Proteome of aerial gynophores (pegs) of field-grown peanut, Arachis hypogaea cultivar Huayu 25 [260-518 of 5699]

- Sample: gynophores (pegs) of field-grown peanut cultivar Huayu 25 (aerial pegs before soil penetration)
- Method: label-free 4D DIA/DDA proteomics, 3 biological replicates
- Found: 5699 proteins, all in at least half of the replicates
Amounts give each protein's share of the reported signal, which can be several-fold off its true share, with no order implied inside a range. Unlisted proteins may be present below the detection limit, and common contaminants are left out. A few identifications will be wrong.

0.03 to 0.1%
- Ahy_A01g000462 Ribonucloprotein [A0A444WXD4]
- Ahy_A01g001077 ATP citrate synthase [A0A445ELZ7]
- Ahy_A01g001344 Lipocln_cytosolic_FA-bd_dom domain-containing protein [A0A445EMX2]
- Ahy_A01g001402 Carboxypeptidase [A0A445EN51]
- Ahy_A01g002415 ATP:AMP phosphotransferase [A0A445ER63]
- Ahy_A01g002483 PCI domain-containing protein [A0A445EQT4]
- Ahy_A01g002915 Acyl-coenzyme A oxidase [A0A445ES50]
- Ahy_A01g003929 Glucose-6-phosphate 1-dehydrogenase [A0A445EUJ0]
- Ahy_A01g003955 Proteasome subunit alpha type [A0A445EUM0]
- Ahy_A01g003995 Fe2OG dioxygenase domain-containing protein [A0A445EUG6]
- Ahy_A01g004026 Knot1 domain-containing protein [A0A445EV17]
- Ahy_A01g004046 Cytochrome c domain-containing protein [A0A445EV57]
- Ahy_A01g004097 Photosystem I P700 chlorophyll a apoprotein A1 [A0A445EUW8]
- Ahy_A01g004413 Peptidyl-prolyl cis-trans isomerase [A0A445EW07]
- Ahy_A02g005572 Pyruvate kinase [A0A445E786]
- Ahy_A02g005900 PMEI domain-containing protein [A0A445E8Q3]
- Ahy_A02g006243 Proteasome subunit beta [A0A445E9A2]
- Ahy_A02g006766 Chlorophyll a-b binding protein, chloroplastic [A0A445EAT1]
- Ahy_A02g006935 Putative SOUL heme-binding protein(predicted) [A0A445EBP2]
- Ahy_A02g006994 Usp domain-containing protein [A0A445AJS0]
- Ahy_A02g007102 Aldo_ket_red domain-containing protein [A0A445EBN3]
- Ahy_A02g007303 NAD(P)-bd_dom domain-containing protein [A0A445EC07]
- Ahy_A02g007804 10 kDa chaperonin(predicted) [A0A445EDG5]
- Ahy_A02g007939 Cytochrome b [A0A445EDG2]
- Ahy_A02g008298 S-(hydroxymethyl)glutathione dehydrogenase [A0A445EEC3]
- Ahy_A02g008414 HMA domain-containing protein [A0A445EEB0]
- Ahy_A02g009338 60S ribosomal protein L23-like(predicted) [A0A445CPT6]
- Ahy_A02g009598 AAA domain-containing protein [A0A445EHK0]
- Ahy_A03g010155 Histidine kinase [A0A445DLE0]
- Ahy_A03g010777 snRNP core protein D2 [A0A445DNF7]
- Ahy_A03g010778 26S proteasome non-ATPase regulatory subunit 1 homolog [A0A445DNG7]
- Ahy_A03g010807 Small subunit ribosomal protein S15e(predicted) [A0A445DNK3]
- Ahy_A03g011010 Pyruvate dehydrogenase E1 component subunit alpha [A0A444ZV61]
- Ahy_A03g011221 Peptidase_M3 domain-containing protein [A0A445DQ28]
- Ahy_A03g012566 Glutathione peroxidase [A0A445DTP6]
- Ahy_A03g012627 Puromycin-sensitive aminopeptidase isoform A(predicted) [A0A445DU18]
- Ahy_A03g012680 S10_plectin domain-containing protein [A0A445DU58]
- Ahy_A03g013821 Epimerase domain-containing protein [A0A445DW95]
- Ahy_A03g014515 Profilin [A0A445DXZ9]
- Ahy_A03g014535 mitochondrial-processing peptidase subunit alpha-like(predicted) [A0A445DY18]
- Ahy_A03g014773 Ubiquitin-conjugating enzyme 1 [Q45W77]
- Ahy_A03g015199 26S proteasome non-ATPase regulatory subunit 2 homolog [A0A445E060]
- Ahy_A03g015471 Beta-amylase [A0A445E0P5]
- Ahy_A03g015513 Eukaryotic translation initiation factor 3 subunit E [A0A445E0S1]
- Ahy_A03g016018 WD_REPEATS_REGION domain-containing protein [A0A445E1Z9]
- Ahy_A03g016422 L-ascorbate peroxidase [A0A445A8F3]
- Ahy_A03g016759 Osmotin-like protein(predicted) [A0A445E480]
- Ahy_A03g016988 Epimerase domain-containing protein [A0A445E4X9]
- Ahy_A04g017107 40S ribosomal protein S7 [A0A445DA11]
- Ahy_A04g017131 AAI domain-containing protein [A0A445DA28]
- Ahy_A04g017250 SWIM-type domain-containing protein [A0A445DAI2]
- Ahy_A04g018088 WHy domain-containing protein [A0A445DCU0]
- Ahy_A04g018293 Ribosomal_L16 domain-containing protein [A0A445DDG2]
- Ahy_A04g018690 Alpha-galactosidase [A0A445DEB0]
- Ahy_A04g019674 Tau class glutathione S-transferase(predicted) [A0A444ZNA3]
- Ahy_A04g019770 NAD(P)-bd_dom domain-containing protein [A0A445DGI7]
- Ahy_A04g020321 Pyruvate kinase [A0A445DHF2]
- Ahy_A04g020463 Plasma membrane ATPase [A0A445DHT1]
- Ahy_A04g020728 6-phosphogluconate dehydrogenase, decarboxylating [A0A445DIG0]
- Ahy_A04g021117 Cystatin domain-containing protein [A0A445DJF9]
- Ahy_A04g021603 L-ascorbate oxidase [A0A445DKZ4]
- Ahy_A05g021677 ALIX_LYPXL_bnd domain-containing protein(predicted) [A0A445CY02]
- Ahy_A05g022678 Aldo/keto reductase(predicted) [A0A445D194]
- Ahy_A05g023187 3-hydroxyacyl-CoA dehydrogenase [A0A445D2J9]
- Ahy_A05g023271 Photosystem II CP47 reaction center protein(predicted) [A0A445D2Y2]
- Ahy_A05g023340 60S ribosomal protein L31(predicted) [A0A444YZH0]
- Ahy_A05g023388 Biotin carboxylase [A0A445D3A6]
- Ahy_A05g023646 Kunitz trypsin inhibitor 2(predicted) [A0A445D454]
- Ahy_A05g025079 Pyruvate kinase [A0A445D8A1]
- Ahy_A05g025243 ATP citrate synthase [A0A444Z6X8]
- Ahy_A05g025339 Threonyl-tRNA synthetase [A0A445D857]
- Ahy_A05g025363 Bet_v_1 domain-containing protein [A0A445D8I2]
- Ahy_A05g025851 probable calcium-binding protein CML13(predicted) [A0A444Z8W2]
- Ahy_A06g026917 UBA domain-containing protein(predicted) [A0A445CM38]
- Ahy_A06g026940 60S ribosomal protein L21-1(predicted) [A0A445CM51]
- Ahy_A06g027289 S-adenosylmethionine synthase [I6XQQ7]
- Ahy_A06g027596 Lipase_GDSL domain-containing protein [A0A445CP53]
- Ahy_A06g028577 Cell division cycle protein 48-like isoform A(predicted) [A0A445CRD7]
- Ahy_A06g028677 Thioredoxin-dependent peroxiredoxin [A0A445CRH1]
- Ahy_A06g028971 NADH-cytochrome b5 reductase [A0A445CS99]
- Ahy_A06g029519 V-type proton ATPase subunit C [A0A445CTJ8]
- Ahy_A06g029859 Succinate dehydrogenase [ubiquinone] iron-sulfur subunit, mitochondrial [A0A445CUD8]
- Ahy_A06g030568 Transmembrane 9 superfamily member [A0A445CWN8]
- Ahy_A07g031002 Chlorophyll a-b binding protein, chloroplastic [A0A445C2K4]
- Ahy_A07g031110 HATPase_c domain-containing protein [A0A445C2X2]
- Ahy_A07g031576 3-hydroxy-3-methylglutaryl coenzyme A reductase [A0A445C4E1]
- Ahy_A07g031635 ML domain-containing protein [A0A445C4M4]
- Ahy_A07g031978 MPN domain-containing protein [A0A445C5K9]
- Ahy_A07g032472 E1 ubiquitin-activating enzyme [A0A445C6Y4]
- Ahy_A07g032674 Peroxidase [A0A445C7I5]
- Ahy_A07g033303 Tubulin alpha chain [A0A445BU13]
- Ahy_A07g033470 Phytocyanin domain-containing protein [A0A445C9B0]
- Ahy_A07g033705 Photosystem II 22 kDa protein chloroplastic-like(predicted) [A0A445C9X2]
- Ahy_A07g033732 L-ascorbate peroxidase [A0A445CA13]
- Ahy_A07g034189 Glucosamine_iso domain-containing protein [A0A445CB67]
- Ahy_A07g034900 Glyceraldehyde-3-phosphate dehydrogenase [A0A445CD15]
- Ahy_A07g036163 DUF953 domain-containing protein [A0A444Y1T0]
- Ahy_A07g036655 Serine hydroxymethyltransferase [A0A445CGM8]
- Ahy_A08g037718 L-ascorbate oxidase isogeny(predicted) [A0A445BRK8]
- Ahy_A08g038268 TolB protein(predicted) [A0A445BT13]
- Ahy_A08g038528 Peptidase A1 domain-containing protein [A0A445BTN3]
- Ahy_A08g038872 H(+)-transporting two-sector ATPase [A0A445BUJ9]
- Ahy_A08g039096 LRRNT_2 domain-containing protein [A0A445BV85]
- Ahy_A08g039201 Ras domain-containing protein(predicted) [A0A445BVK3]
- Ahy_A08g039208 50S ribosomal protein L23, chloroplastic [A0A445BVL1]
- Ahy_A08g039298 Beta-galactosidase [A0A445BW33]
- Ahy_A08g039390 Histone H2B [A0A444Y7K5]
- Ahy_A08g039902 Acetohydroxy-acid reductoisomerase [A0A445BXM8]
- Ahy_A08g040185 Chlorophyll a-b binding protein, chloroplastic [A0A445BYE8]
- Ahy_A08g040226 NADPH-protochlorophyllide oxidoreductase [A0A445BZ81]
- Ahy_A08g040352 Proteasome subunit alpha type [A0A445BZB0]
- Ahy_A08g040602 Cysteine proteinase inhibitor [A0A445C0E0]
- Ahy_A08g040852 GTP-binding nuclear protein [A0A445C0U3]
- Ahy_A08g040975 Gal_mutarotas_2 domain-containing protein [A0A445C184]
- Ahy_A08g041108 Peptidase A1 domain-containing protein [A0A445C1M9]
- Ahy_A08g041172 Alpha-mannosidase [A0A445C1T6]
- Ahy_A08g041178 UVR domain-containing protein(predicted) [A0A445C1V2]
- Ahy_A08g041240 Proteasome endopeptidase complex [A0A445C227]
- Ahy_A09g041646 60s ribosomal protein L1 [A0A0A6ZDS7]
- Ahy_A09g041969 Coatomer subunit delta [A0A445BEC7]
- Ahy_A09g042150 Putative splicing factor 3A subunit 1(predicted) [A0A445BEY0]
- Ahy_A09g042641 Pyruvate kinase [A0A445BGF3]
- Ahy_A09g043413 Malate dehydrogenase [A0A445BI73]
- Ahy_A09g044323 Cysteine synthase [A0A445BK32]
- Ahy_A09g044724 AAA domain-containing protein [A0A445BKN6]
- Ahy_A09g045496 Acetyltransferase component of pyruvate dehydrogenase complex [A0A445BMH1]
- Ahy_A09g045942 40S ribosomal protein S6 [A0A445BNH3]
- Ahy_A09g046214 Transmembrane 9 superfamily member [A0A445BP50]
- Ahy_A09g046317 Occludin_ELL domain-containing protein (Fragment)(predicted) [A0A445BPG3]
- Ahy_A10g046958 CCT-theta [A0A445B155]
- Ahy_A10g047006 Peptidase A1 domain-containing protein [A0A445B176]
- Ahy_A10g047766 Glucose-6-phosphate isomerase [A0A445B3H6]
- Ahy_A10g048140 Aspartate aminotransferase [A0A445B4C1]
- Ahy_A10g048168 ER membrane protein complex subunit 1 [A0A445B4I2]
- Ahy_A10g048462 Methyltransf_2 domain-containing protein [A0A445B558]
- Ahy_A10g048553 Histone H3 [A0A444X5B5]
- Ahy_A10g049714 Eukaryotic translation initiation factor 3 subunit F [A0A444X2Q0]
- Ahy_A10g049717 Plasma membrane intrinsic protein 1(predicted) [A0A445B7S0]
- Ahy_A10g050391 60S acidic ribosomal protein P3-2(predicted) [A0A445B993]
- Ahy_A10g050686 UDP-glucose:glycoprotein glucosyltransferase(predicted) [A0A445BA60]
- Ahy_A10g051342 60S ribosomal protein L18a [A0A445BCH7]
- Ahy_B01g051409 EF-Hand 1(predicted) [A0A445ALU0]
- Ahy_B01g051884 Alpha-1,4 glucan phosphorylase [A0A445AN05]
- Ahy_B01g052199 40S ribosomal protein S8 [A0A445ANU2]
- Ahy_B01g052354 Peptidase_S9 domain-containing protein [A0A445APA9]
- Ahy_B01g053249 Fumarate hydratase [A0A445ARD2]
- Ahy_B01g053827 Transaldolase [A0A445ASS0]
- Ahy_B01g055207 Aldedh domain-containing protein [A0A445AVK1]
- Ahy_B01g055833 DLH domain-containing protein [A0A445AX91]
- Ahy_B02g058827 NmrA domain-containing protein [A0A445AFH3]
- Ahy_B02g059672 Photosystem II protein D1 [A0A445AGZ0]
- Ahy_B02g059973 Pyruvate kinase [A0A445AHK9]
- Ahy_B02g060783 Aldo_ket_red domain-containing protein [A0A445AJH5]
- Ahy_B02g061524 Non-specific lipid-transfer protein [B6CEX8]
- Ahy_B03g061977 Eukaryotic translation initiation factor 3 subunit I [A0A444ZSN4]
- Ahy_B03g062418 T-complex protein 1 subunit delta [A0A444ZUB2]
- Ahy_B03g062456 dynamin-related protein 1C(predicted) [A0A444ZU90]
- Ahy_B03g062566 Methyltransferase [A0A444ZUP3]
- Ahy_B03g063593 PKS_ER domain-containing protein [A0A444ZXU4]
- Ahy_B03g065941 3-hydroxyisobutyryl-CoA hydrolase-like protein 3, mitochondrial isoform A(predicted) [A0A445A2Y9]
- Ahy_B03g066347 Malate dehydrogenase [A0A445A3S6]
- Ahy_B03g066809 Methenyltetrahydrofolate cyclohydrolase [A0A445A582]
- Ahy_B03g066876 AB hydrolase-1 domain-containing protein(predicted) [A0A445A5E1]
- Ahy_B03g067530 Dirigent protein [A0A445A752]
- Ahy_B03g067571 Prohibitin [A0A445A755]
- Ahy_B03g067612 Chalcone synthase (Fragment)(predicted) [A0A445A791]
- Ahy_B03g067855 Delta(24)-sterol reductase [A0A445A7Z2]
- Ahy_B03g068011 PKS_ER domain-containing protein [A0A445A8Q3]
- Ahy_B03g068028 Aldo_ket_red domain-containing protein(predicted) [A0A445A8S3]
- Ahy_B03g068060 V-type proton ATPase subunit a [A0A445A8H3]
- Ahy_B03g068119 Small GTP binding protein [M1FT17]
- Ahy_B03g068396 Heat shock cognate 70 kDa protein(predicted) [A0A445A9Y6]
- Ahy_B03g068520 Nascent polypeptide-associated complex subunit beta [A0A445A9Y3]
- Ahy_B03g068572 Lactoylglutathione lyase [A0A445AAF6]
- Ahy_B03g068667 Nicalin [A0A445AAF4]
- Ahy_B04g068883 Component of oligomeric Golgi complex 3 [A0A444ZB32]
- Ahy_B04g068931 AAA domain-containing protein [A0A444ZB26]
- Ahy_B04g068939 D-3-phosphoglycerate dehydrogenase [A0A444ZB77]
- Ahy_B04g069106 Selenium-binding protein 1(predicted) [A0A444ZBQ0]
- Ahy_B04g069550 Fumarylacetoacetase [A0A444ZCW8]
- Ahy_B04g069805 Photosystem I reaction center subunit III [A0A444ZDN0]
- Ahy_B04g070758 GST C-terminal domain-containing protein [A0A444ZJ26]
- Ahy_B04g071125 Proteasome subunit alpha type [A0A444ZK37]
- Ahy_B04g071909 OMPdecase [A0A444ZLZ9]
- Ahy_B04g071949 60S ribosomal protein L7a [A0A444ZM99]
- Ahy_B04g072682 Putative tetratricopeptide-like helical domain-containing protein(predicted) [A0A444ZNK0]
- Ahy_B04g073671 Isopentenyl-diphosphate Delta-isomerase [A0A444ZR15]
- Ahy_B05g073762 GFO_IDH_MocA domain-containing protein [A0A444YWX2]
- Ahy_B05g074016 Cytochrome b5 heme-binding domain-containing protein [A0A444YXP0]
- Ahy_B05g074259 Kunitz-type trypsin inhibitor-like 2 protein (Fragment)(predicted) [A0A444YYC7]
- Ahy_B05g074385 Succinate--CoA ligase [A0A444YYS4]
- Ahy_B05g074418 Pyruvate kinase [A0A444YYU4]
- Ahy_B05g075259 Tr-type G domain-containing protein [A0A444Z0T7]
- Ahy_B05g075276 Beta-glucosidase 44(predicted) [A0A444Z0X0]
- Ahy_B05g076405 Alpha-xylosidase 1(predicted) [A0A444Z364]
- Ahy_B05g079164 RmlD_sub_bind domain-containing protein [A0A444Z945]
- Ahy_B05g079222 Ribosomal_L2_C domain-containing protein [A0A444Z989]
- Ahy_B06g080075 Elongation factor Tu [A0A444YGW9]
- Ahy_B06g080168 Ribosomal_L14e domain-containing protein [A0A444YH83]
- Ahy_B06g080309 (1->3)-beta-glucan endohydrolase [A0A444YHM1]
- Ahy_B06g080343 Str_synth domain-containing protein [A0A444YHW0]
- Ahy_B06g080924 Plant/F25P12-18 protein(predicted) [A0A444YJF5]
- Ahy_B06g081003 Ribosomal_L18e/L15P domain-containing protein [A0A444YJV3]
- Ahy_B06g081885 S-(hydroxymethyl)glutathione dehydrogenase [A0A444YMB1]
- Ahy_B06g082149 Glutathione S-transferase l3-like protein(predicted) [A0A444YMV2]
- Ahy_B06g084479 Cytochrome b-c1 complex subunit Rieske, mitochondrial [A0A444YS21]
- Ahy_B06g084614 Translocon-associated protein subunit beta(predicted) [A0A444YSC5]
- Ahy_B06g085054 PKS_ER domain-containing protein [A0A444YTE4]
- Ahy_B06g085530 Unidentified(predicted) [A0A444YUT8]
- Ahy_B06g085984 Cysteine proteinase RD21A isoform A(predicted) [A0A444YW80]
- Ahy_B06g086135 Ornithine transcarbamylase [A0A444YWV9]
- Ahy_B07g086167 Phospho-2-dehydro-3-deoxyheptonate aldolase [A0A444Y924]
- Ahy_B07g087366 Cystathionine beta-synthase (CBS) family protein(predicted) [A0A444YBV0]
- Ahy_B07g087369 Deoxyuridine 5'-triphosphate nucleotidohydrolase [A0A444YBX9]
- Ahy_B07g088139 Bet_v_1 domain-containing protein [A0A444YDS6]
- Ahy_B07g088599 SHSP domain-containing protein [A0A444YEY7]
- Ahy_B07g088669 Perchloric acid soluble translation inhibitor protein(predicted) [A0A444YF39]
- Ahy_B08g090291 Beta-glucosidase(predicted) [A0A444XZY0]
- Ahy_B08g090770 Glyceraldehyde-3-phosphate dehydrogenase [A0A444Y0K0]
- Ahy_B08g090967 Citrate synthase [A0A444Y174]
- Ahy_B08g091009 Adenylosuccinate lyase [A0A444Y1C4]
- Ahy_B08g091733 (S)-2-hydroxy-acid oxidase [A0A444Y2I8]
- Ahy_B08g092296 Ras-related protein RABA1b(predicted) [A0A444Y3S8]
- Ahy_B08g092724 Formylglycinamide ribonucleotide amidotransferase [A0A444Y4H6]
- Ahy_B08g094418 Alpha-MPP [A0A444Y8T0]
- Ahy_B09g094593 O-fucosyltransferase family protein [A0A444XBN5]
- Ahy_B09g094638 40S ribosomal protein S12 [A0A444XBV0]
- Ahy_B09g095098 60S ribosomal protein [A0A444XCX8]
- Ahy_B09g096232 Aspartic proteinase [A0A444XJ98]
- Ahy_B09g097473 T-complex protein 1 subunit gamma [A0A444XPS3]
- Ahy_B09g099054 Aquaporin [A0A444XTL7]
- Ahy_B09g099514 Formyltetrahydrofolate synthetase [A0A444XUW9]
- Ahy_B09g099764 Proteasome subunit alpha type [A0A444XVP4]
- Ahy_B09g099960 D-3-phosphoglycerate dehydrogenase [A0A444XV99]
- Ahy_B09g100014 Vacuolar-sorting receptor [A0A444XVJ7]
- Ahy_B09g100192 Phosphoglucomutase (alpha-D-glucose-1,6-bisphosphate-dependent) [A0A444XW49]
- Ahy_B10g100658 NADH-cytochrome b5 reductase [A0A444WXE2]
- Ahy_B10g100791 Heat shock 70 kDa protein, mitochondrial(predicted) [A0A444WXQ4]
- Ahy_B10g100987 Quinone oxidoreductase PIG3(predicted) [A0A444WY58]
- Ahy_B10g101298 UDP-glycosyltransferase 91H11(predicted) [A0A444WZ78]
- Ahy_B10g101759 Lipase_GDSL domain-containing protein [A0A444X0E4]
- Ahy_B10g102644 Peptidyl-prolyl cis-trans isomerase [A0A444X234]
- Ahy_B10g103140 Clathrin heavy chain [A0A444X3L0]
- Ahy_B10g103163 Abhydrolase_3 domain-containing protein(predicted) [A0A444X3C5]
- Ahy_B10g105062 PCI domain-containing protein [A0A444X7H4]
- Ahy_B10g105922 Lactase-phlorizin hydrolase(predicted) [A0A444X9J0]
- Ahy_B10g105925 CN hydrolase domain-containing protein [A0A444X977]
- Ahy_Scaffold1g106620 Fe2OG dioxygenase domain-containing protein [A0A444WQT2]
- Ahy_Scaffold1g106663 GDP-mannose 4,6-dehydratase [A0A444WR57]
- Ahy_Scaffold1g106726 Gamma carbonic anhydrase 1, mitochondrial(predicted) [A0A444WRN4]
- Ahy_Scaffold1g106939 Glycosyltransferase [A0A444WTJ1]
- Ahy_Scaffold1g106999 Voltage-dependent anion channel protein 2(predicted) [A0A444WU52]
- Ahy_Scaffold1g107159 Aconitate hydratase [A0A444WUR2]
- Ahy_Scaffold1g107375 PCI domain-containing protein [A0A444WVK7]
- Ahy_Scaffold1g107400 NAD(P)-bd_dom domain-containing protein [A0A444WVU2]
- Ahy_Scaffold6g107842 Ferredoxin--NADP reductase, chloroplastic [A0A444WPH6]
- Ahy_Scaffold6g108211 Ara h 8 allergen isoform [B0YIU5]
- Chi Chalcone-flavonone isomerase family protein [G3LT02]
- PFP-ALPHA Pyrophosphate--fructose 6-phosphate 1-phosphotransferase subunit alpha [A0A444XAW9]